Daphnia magna Golgi apparatus protein (APZ42_016482)

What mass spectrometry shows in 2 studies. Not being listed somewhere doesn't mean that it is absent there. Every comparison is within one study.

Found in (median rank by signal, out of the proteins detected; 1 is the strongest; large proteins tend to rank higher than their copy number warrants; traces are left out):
• whole organism	#1000 of 2300 (1 study)
• gut	#1600 of 5000 (1 study)
• whole body	#1800 of 4400 (1 study)